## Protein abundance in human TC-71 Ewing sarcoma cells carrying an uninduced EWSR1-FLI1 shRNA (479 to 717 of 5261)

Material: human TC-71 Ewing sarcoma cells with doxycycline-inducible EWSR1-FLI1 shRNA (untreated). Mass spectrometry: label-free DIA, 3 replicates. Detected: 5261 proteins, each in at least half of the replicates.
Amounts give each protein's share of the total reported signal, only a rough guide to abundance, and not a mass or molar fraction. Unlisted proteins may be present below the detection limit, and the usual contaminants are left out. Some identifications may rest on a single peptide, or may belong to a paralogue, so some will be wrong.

| rank | gene | description | share (%) |
| --- | --- | --- | --- |
| 479 | PRDX2 | Peroxiredoxin-2 | 0.042 |
| 480 | UBA2 | SUMO-activating enzyme subunit 2 | 0.042 |
| 481 | UQCRC1 | Cytochrome b-c1 complex subunit 1, mitochondrial | 0.042 |
| 482 | DGAT1 | Diacylglycerol O-acyltransferase 1 | 0.042 |
| 483 | PSMC4 | 26S proteasome regulatory subunit 6B | 0.042 |
| 484 | PSMA6 | Proteasome subunit alpha type-6 | 0.042 |
| 485 | PSMA5 | Proteasome subunit alpha type-5 | 0.042 |
| 486 | MTREX | Exosome RNA helicase MTR4 | 0.042 |
| 487 | FKBP4 | Peptidyl-prolyl cis-trans isomerase FKBP4 | 0.042 |
| 488 | PFKM | ATP-dependent 6-phosphofructokinase, muscle type | 0.042 |
| 489 | CHD4 | Chromodomain-helicase-DNA-binding protein 4 | 0.042 |
| 490 | SRSF3 | Serine/arginine-rich splicing factor 3 | 0.042 |
| 491 | RPLP0 | Large ribosomal subunit protein uL10 | 0.041 |
| 492 | SRRM2 | Serine/arginine repetitive matrix protein 2 | 0.041 |
| 493 | ETF1 | Eukaryotic peptide chain release factor subunit 1 | 0.041 |
| 494 | UAP1 | UDP-N-acetylhexosamine pyrophosphorylase | 0.041 |
| 495 | ATP5F1C | ATP synthase F(1) complex subunit gamma, mitochondrial | 0.041 |
| 496 | TXNL1 | Thioredoxin-like protein 1 | 0.041 |
| 497 | GTPBP4 | GTP-binding protein 4 | 0.041 |
| 498 | KIF5B | Kinesin-1 heavy chain | 0.041 |
| 499 | SEPTIN7 | Septin-7 | 0.041 |
| 500 | NAA15 | N-alpha-acetyltransferase 15, NatA auxiliary subunit | 0.041 |
| 501 | GLG1 | Golgi apparatus protein 1 | 0.04 |
| 502 | EZR | Ezrin | 0.04 |
| 503 | TTN | Titin | 0.04 |
| 504 | LRRC47 | Leucine-rich repeat-containing protein 47 | 0.04 |
| 505 | PSMC5 | 26S proteasome regulatory subunit 8 | 0.04 |
| 506 | DDX46 | Probable ATP-dependent RNA helicase DDX46 | 0.04 |
| 507 | SNRNP70 | U1 small nuclear ribonucleoprotein 70 kDa | 0.04 |
| 508 | NME1 | Nucleoside diphosphate kinase A | 0.039 |
| 509 | P3H1 | Prolyl 3-hydroxylase 1 | 0.039 |
| 510 | NDUFS1 | NADH-ubiquinone oxidoreductase 75 kDa subunit, mitochondrial | 0.039 |
| 511 | API5 | Apoptosis inhibitor 5 | 0.039 |
| 512 | RPL38 | Large ribosomal subunit protein eL38 | 0.039 |
| 513 | SLC3A2 | Amino acid transporter heavy chain SLC3A2 | 0.039 |
| 514 | DDX18 | ATP-dependent RNA helicase DDX18 | 0.039 |
| 515 | SNRPA | U1 small nuclear ribonucleoprotein A | 0.039 |
| 516 | PCM1 | Pericentriolar material 1 protein | 0.039 |
| 517 | AKAP9 | A-kinase anchor protein 9 | 0.038 |
| 518 | PSMC1 | 26S proteasome regulatory subunit 4 | 0.038 |
| 519 | SARS1 | Serine--tRNA ligase, cytoplasmic | 0.038 |
| 520 | EIF3I | Eukaryotic translation initiation factor 3 subunit I | 0.038 |
| 521 | DOCK4 | Dedicator of cytokinesis protein 4 | 0.038 |
| 522 | GOT2 | Aspartate aminotransferase, mitochondrial | 0.038 |
| 523 | FARSA | Phenylalanine--tRNA ligase alpha subunit | 0.038 |
| 524 | CKAP5 | Cytoskeleton-associated protein 5 | 0.038 |
| 525 | RANBP2 | E3 SUMO-protein ligase RanBP2 | 0.038 |
| 526 | UQCRC2 | Cytochrome b-c1 complex subunit 2, mitochondrial | 0.038 |
| 527 | HNRNPF | Heterogeneous nuclear ribonucleoprotein F | 0.038 |
| 528 | AIFM1 | Apoptosis-inducing factor 1, mitochondrial | 0.038 |
| 529 | HSD17B10 | 3-hydroxyacyl-CoA dehydrogenase type-2 | 0.037 |
| 530 | PEBP1 | Phosphatidylethanolamine-binding protein 1 | 0.037 |
| 531 | NUP93 | Nuclear pore complex protein Nup93 | 0.037 |
| 532 | ANP32E | Acidic leucine-rich nuclear phosphoprotein 32 family member E | 0.037 |
| 533 | SCRIB | Protein scribble homolog | 0.037 |
| 534 | LARP1 | La-related protein 1 | 0.037 |
| 535 | AHNAK | Neuroblast differentiation-associated protein AHNAK | 0.037 |
| 536 | FAU | Ubiquitin-like FUBI-ribosomal protein eS30 fusion protein | 0.037 |
| 537 | ZC3H15 | Zinc finger CCCH domain-containing protein 15 | 0.037 |
| 538 | EIF3F | Eukaryotic translation initiation factor 3 subunit F | 0.037 |
| 539 | AK2 | Adenylate kinase 2, mitochondrial | 0.036 |
| 540 | RDX | Radixin | 0.036 |
| 541 | PSMD12 | 26S proteasome non-ATPase regulatory subunit 12 | 0.036 |
| 542 | PSMA4 | Proteasome subunit alpha type-4 | 0.036 |
| 543 | HNRNPUL1 | Heterogeneous nuclear ribonucleoprotein U-like protein 1 | 0.036 |
| 544 | EIF3J | Eukaryotic translation initiation factor 3 subunit J | 0.036 |
| 545 | ATP5PO | ATP synthase peripheral stalk subunit OSCP, mitochondrial | 0.036 |
| 546 | PSMD3 | 26S proteasome non-ATPase regulatory subunit 3 | 0.036 |
| 547 | CTSD | Cathepsin D | 0.036 |
| 548 | SNRPE | Small nuclear ribonucleoprotein E | 0.036 |
| 549 | EIF3L | Eukaryotic translation initiation factor 3 subunit L | 0.036 |
| 550 | RPS24 | Small ribosomal subunit protein eS24 | 0.036 |
| 551 | CARS2 | Probable cysteine--tRNA ligase, mitochondrial | 0.036 |
| 552 | SNRPA1 | U2 small nuclear ribonucleoprotein A' | 0.036 |
| 553 | TMPO | Lamina-associated polypeptide 2, isoform alpha | 0.036 |
| 554 | SNRPD1 | Small nuclear ribonucleoprotein Sm D1 | 0.036 |
| 555 | HDGF | Hepatoma-derived growth factor | 0.035 |
| 556 | ZMYND8 | MYND-type zinc finger-containing chromatin reader ZMYND8 | 0.035 |
| 557 | TCOF1 | Treacle protein | 0.035 |
| 558 | FNDC3A | Fibronectin type-III domain-containing protein 3A | 0.035 |
| 559 | RANGAP1 | Ran GTPase-activating protein 1 | 0.035 |
| 560 | ALDH9A1 | 4-trimethylaminobutyraldehyde dehydrogenase | 0.035 |
| 561 | XPO5 | Exportin-5 | 0.035 |
| 562 | TFG | Protein TFG | 0.035 |
| 563 | SMARCC1 | SWI/SNF complex subunit SMARCC1 | 0.035 |
| 564 | CHD6 | Chromodomain-helicase-DNA-binding protein 6 | 0.035 |
| 565 | ELAVL1 | ELAV-like protein 1 | 0.034 |
| 566 | USO1 | General vesicular transport factor p115 | 0.034 |
| 567 | CEP135 | Centrosomal protein of 135 kDa | 0.034 |
| 568 | UTP3 | Something about silencing protein 10 | 0.034 |
| 569 | PRMT1 | Protein arginine N-methyltransferase 1 | 0.034 |
| 570 | ACAT1 | Acetyl-CoA acetyltransferase, mitochondrial | 0.034 |
| 571 | U2SURP | U2 snRNP-associated SURP motif-containing protein | 0.034 |
| 572 | DHX30 | ATP-dependent RNA helicase DHX30 | 0.034 |
| 573 | G6PD | Glucose-6-phosphate 1-dehydrogenase | 0.034 |
| 574 | DYNC1I2 | Cytoplasmic dynein 1 intermediate chain 2 | 0.033 |
| 575 | OTUD4 | OTU domain-containing protein 4 | 0.033 |
| 576 | RBM8A | RNA-binding protein 8A | 0.033 |
| 577 | SRM | Spermidine synthase | 0.033 |
| 578 | PSMD13 | 26S proteasome non-ATPase regulatory subunit 13 | 0.033 |
| 579 | EIF3M | Eukaryotic translation initiation factor 3 subunit M | 0.033 |
| 580 | PSMB4 | Proteasome subunit beta type-4 | 0.033 |
| 581 | NES | Nestin | 0.033 |
| 582 | HMGA2 | High mobility group protein HMGI-C | 0.033 |
| 583 | RBM14 | RNA-binding protein 14 | 0.033 |
| 584 | ADAR | Double-stranded RNA-specific adenosine deaminase | 0.033 |
| 585 | TSN | Translin | 0.033 |
| 586 | NCF2 | Neutrophil cytosol factor 2 | 0.032 |
| 587 | BAZ1B | Tyrosine-protein kinase BAZ1B | 0.032 |
| 588 | EIF3H | Eukaryotic translation initiation factor 3 subunit H | 0.032 |
| 589 | PSMB5 | Proteasome subunit beta type-5 | 0.032 |
| 590 | FUBP1 | Far upstream element-binding protein 1 | 0.032 |
| 591 | TRA2B | Transformer-2 protein homolog beta | 0.032 |
| 592 | NUP155 | Nuclear pore complex protein Nup155 | 0.032 |
| 593 | GSR | Glutathione reductase, mitochondrial | 0.032 |
| 594 | ELP3 | Elongator complex protein 3 | 0.032 |
| 595 | FUS | RNA-binding protein FUS | 0.032 |
| 596 | ACIN1 | Apoptotic chromatin condensation inducer in the nucleus | 0.032 |
| 597 | UPF1 | Regulator of nonsense transcripts 1 | 0.032 |
| 598 | RRP12 | RRP12-like protein | 0.032 |
| 599 | SF3A3 | Splicing factor 3A subunit 3 | 0.032 |
| 600 | PGLS | 6-phosphogluconolactonase | 0.031 |
| 601 | NDUFS2 | NADH dehydrogenase [ubiquinone] iron-sulfur protein 2, mitochondrial | 0.031 |
| 602 | PSMD11 | 26S proteasome non-ATPase regulatory subunit 11 | 0.031 |
| 603 | TXNRD1 | Thioredoxin reductase 1, cytoplasmic | 0.031 |
| 604 | PPHLN1 | Periphilin-1 | 0.031 |
| 605 | MIF | Macrophage migration inhibitory factor | 0.031 |
| 606 | ANP32B | Acidic leucine-rich nuclear phosphoprotein 32 family member B | 0.031 |
| 607 | DNM1L | Dynamin-1-like protein | 0.031 |
| 608 | ALDOC | Fructose-bisphosphate aldolase C | 0.031 |
| 609 | KPNA4 | Importin subunit alpha-3 | 0.031 |
| 610 | COL14A1 | Collagen alpha-1(XIV) chain | 0.031 |
| 611 | TUBB8 | Tubulin beta-8 chain | 0.031 |
| 612 | LRRFIP2 | Leucine-rich repeat flightless-interacting protein 2 | 0.031 |
| 613 | PSMB2 | Proteasome subunit beta type-2 | 0.031 |
| 614 | OTUB1 | Ubiquitin thioesterase OTUB1 | 0.031 |
| 615 | DBN1 | Drebrin | 0.031 |
| 616 | FADS2 | Acyl-CoA 6-desaturase | 0.031 |
| 617 | ZC3HAV1 | Zinc finger CCCH-type antiviral protein 1 | 0.03 |
| 618 | ATXN10 | Ataxin-10 | 0.03 |
| 619 | PPWD1 | Peptidylprolyl isomerase domain and WD repeat-containing protein 1 | 0.03 |
| 620 | NPEPPS | Puromycin-sensitive aminopeptidase | 0.03 |
| 621 | HOXC10 | Homeobox protein Hox-C10 | 0.03 |
| 622 | HNRNPA0 | Heterogeneous nuclear ribonucleoprotein A0 | 0.03 |
| 623 | ADH5 | Alcohol dehydrogenase class-3 | 0.03 |
| 624 | BZW2 | eIF5-mimic protein 1 | 0.03 |
| 625 | COX4I1 | Cytochrome c oxidase subunit 4 isoform 1, mitochondrial | 0.03 |
| 626 | SAE1 | SUMO-activating enzyme subunit 1 | 0.03 |
| 627 | DNMT1 | DNA (cytosine-5)-methyltransferase 1 | 0.03 |
| 628 | ATP6V1A | V-type proton ATPase catalytic subunit A | 0.03 |
| 629 | ARHGAP17 | Rho GTPase-activating protein 17 | 0.029 |
| 630 | MARCKSL1 | MARCKS-related protein | 0.029 |
| 631 | RPL34 | Large ribosomal subunit protein eL34 | 0.029 |
| 632 | SEC22B | Vesicle-trafficking protein SEC22b | 0.029 |
| 633 | EML4 | Echinoderm microtubule-associated protein-like 4 | 0.029 |
| 634 | YWHAH | 14-3-3 protein eta | 0.029 |
| 635 | MRTO4 | mRNA turnover protein 4 homolog | 0.029 |
| 636 | PPM1G | Protein phosphatase 1G | 0.029 |
| 637 | NOP2 | 28S rRNA (cytosine(4447)-C(5))-methyltransferase | 0.029 |
| 638 | ATP5PB | ATP synthase peripheral stalk subunit b, mitochondrial | 0.029 |
| 639 | BUB3 | Mitotic checkpoint protein BUB3 | 0.029 |
| 640 | TARDBP | TAR DNA-binding protein 43 | 0.029 |
| 641 | NOLC1 | Nucleolar and coiled-body phosphoprotein 1 | 0.029 |
| 642 | CDC37 | Hsp90 co-chaperone Cdc37 | 0.029 |
| 643 | HEATR1 | HEAT repeat-containing protein 1 | 0.029 |
| 644 | GLO1 | Lactoylglutathione lyase | 0.029 |
| 645 | FNBP1 | Formin-binding protein 1 | 0.029 |
| 646 | PSIP1 | PC4 and SFRS1-interacting protein | 0.029 |
| 647 | ANP32A | Acidic leucine-rich nuclear phosphoprotein 32 family member A | 0.028 |
| 648 | GLRX3 | Glutaredoxin-3 | 0.028 |
| 649 | DYNC1LI1 | Cytoplasmic dynein 1 light intermediate chain 1 | 0.028 |
| 650 | PSMA7 | Proteasome subunit alpha type-7 | 0.028 |
| 651 | FTSJ3 | pre-rRNA 2'-O-ribose RNA methyltransferase FTSJ3 | 0.028 |
| 652 | BZW1 | eIF5-mimic protein 2 | 0.028 |
| 653 | ALDH18A1 | Delta-1-pyrroline-5-carboxylate synthase | 0.028 |
| 654 | MSH2 | DNA mismatch repair protein Msh2 | 0.028 |
| 655 | NDUFA12 | NADH dehydrogenase [ubiquinone] 1 alpha subcomplex subunit 12 | 0.028 |
| 656 | MT-CO2 | Cytochrome c oxidase subunit 2 | 0.028 |
| 657 | MSH6 | DNA mismatch repair protein Msh6 | 0.028 |
| 658 | HNRNPDL | Heterogeneous nuclear ribonucleoprotein D-like | 0.028 |
| 659 | G3BP2 | Ras GTPase-activating protein-binding protein 2 | 0.028 |
| 660 | PSMD8 | 26S proteasome non-ATPase regulatory subunit 8 | 0.028 |
| 661 | PSMA3 | Proteasome subunit alpha type-3 | 0.028 |
| 662 | RNGTT | mRNA-capping enzyme | 0.028 |
| 663 | CBR1 | Carbonyl reductase [NADPH] 1 | 0.028 |
| 664 | SEPTIN2 | Septin-2 | 0.028 |
| 665 | IDH2 | Isocitrate dehydrogenase [NADP], mitochondrial | 0.028 |
| 666 | DIAPH1 | Protein diaphanous homolog 1 | 0.027 |
| 667 | IPO4 | Importin-4 | 0.027 |
| 668 | RIPOR1 | Rho family-interacting cell polarization regulator 1 | 0.027 |
| 669 | SRP14 | Signal recognition particle 14 kDa protein | 0.027 |
| 670 | SURF4 | Surfeit locus protein 4 | 0.027 |
| 671 | NUDT21 | Cleavage and polyadenylation specificity factor subunit 5 | 0.027 |
| 672 | SKP1 | S-phase kinase-associated protein 1 | 0.027 |
| 673 | RPLP2 | Large ribosomal subunit protein P2 | 0.027 |
| 674 | ARPC2 | Actin-related protein 2/3 complex subunit 2 | 0.027 |
| 675 | NPLOC4 | Nuclear protein localization protein 4 homolog | 0.027 |
| 676 | LUC7L2 | Putative RNA-binding protein Luc7-like 2 | 0.027 |
| 677 | TRAPPC12 | Trafficking protein particle complex subunit 12 | 0.027 |
| 678 | PGRMC1 | Membrane-associated progesterone receptor component 1 | 0.027 |
| 679 | WDR1 | WD repeat-containing protein 1 | 0.027 |
| 680 | ITGB1 | Integrin beta-1 | 0.027 |
| 681 | SYNE2 | Nesprin-2 | 0.026 |
| 682 | MACROH2A1 | Core histone macro-H2A.1 | 0.026 |
| 683 | NSF | Vesicle-fusing ATPase | 0.026 |
| 684 | BOP1 | Ribosome biogenesis protein BOP1 | 0.026 |
| 685 | HCFC1 | Host cell factor 1 | 0.026 |
| 686 | YME1L1 | ATP-dependent zinc metalloprotease YME1L1 | 0.026 |
| 687 | NUDT5 | ADP-sugar pyrophosphatase | 0.026 |
| 688 | BCAT1 | Branched-chain-amino-acid aminotransferase, cytosolic | 0.026 |
| 689 | LAP3 | Cytosol aminopeptidase | 0.026 |
| 690 | EMC1 | ER membrane protein complex subunit 1 | 0.026 |
| 691 | ATP5MG | ATP synthase F(0) complex subunit g, mitochondrial | 0.026 |
| 692 | GFPT1 | Glutamine--fructose-6-phosphate aminotransferase [isomerizing] 1 | 0.026 |
| 693 | ZFYVE19 | Abscission/NoCut checkpoint regulator | 0.026 |
| 694 | DBR1 | Lariat debranching enzyme | 0.026 |
| 695 | PRDX4 | Peroxiredoxin-4 | 0.026 |
| 696 | TUBB2A | Tubulin beta-2A chain | 0.026 |
| 697 | AP2B1 | AP-2 complex subunit beta | 0.026 |
| 698 | DDX3X | ATP-dependent RNA helicase DDX3X | 0.026 |
| 699 | SF1 | Splicing factor 1 | 0.026 |
| 700 | COL15A1 | Collagen alpha-1(XV) chain | 0.026 |
| 701 | VRK1 | Serine/threonine-protein kinase VRK1 | 0.026 |
| 702 | LBR | Delta(14)-sterol reductase LBR | 0.026 |
| 703 | TOP2A | DNA topoisomerase 2-alpha | 0.026 |
| 704 | CNDP2 | Cytosolic non-specific dipeptidase | 0.026 |
| 705 | IDI1 | Isopentenyl-diphosphate Delta-isomerase 1 | 0.026 |
| 706 | DNAJB1 | DnaJ homolog subfamily B member 1 | 0.025 |
| 707 | ATP2A2 | Sarcoplasmic/endoplasmic reticulum calcium ATPase 2 | 0.025 |
| 708 | RRP1B | Ribosomal RNA processing protein 1 homolog B | 0.025 |
| 709 | SDHA | Succinate dehydrogenase [ubiquinone] flavoprotein subunit, mitochondrial | 0.025 |
| 710 | ECPAS | Proteasome adapter and scaffold protein ECM29 | 0.025 |
| 711 | COPG1 | Coatomer subunit gamma-1 | 0.025 |
| 712 | TOMM40 | Mitochondrial import receptor subunit TOM40 homolog | 0.025 |
| 713 | SRP72 | Signal recognition particle subunit SRP72 | 0.025 |
| 714 | DIS3 | Exosome complex exonuclease RRP44 | 0.025 |
| 715 | CTNND1 | Catenin delta-1 | 0.025 |
| 716 | MTHFD1L | Monofunctional C1-tetrahydrofolate synthase, mitochondrial | 0.025 |
| 717 | RBM39 | RNA-binding protein 39 | 0.025 |